## Drosophila melanogaster Pngl Peptide-N(4)-(N-acetyl-beta-glucosaminyl)asparagine amidase [Q7KRR5]

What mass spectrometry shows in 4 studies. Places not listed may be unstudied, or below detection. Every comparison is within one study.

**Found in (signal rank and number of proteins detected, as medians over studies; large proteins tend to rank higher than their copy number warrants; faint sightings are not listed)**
- S2R+ cells  no. 820 of 4200 (1 study)
- prepupa  no. 3500 of 6900 (1 study)

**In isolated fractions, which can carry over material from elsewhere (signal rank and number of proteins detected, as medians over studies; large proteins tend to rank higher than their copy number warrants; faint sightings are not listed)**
- S2 cells, lipid droplets  no. 880 of 4100 (1 study)

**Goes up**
- fat body of third instar Drosophila melanogaster larvae | POLγ exonuclease-deficient mtDNA mutator vs tamas wild-type control | 1.6× (n=4)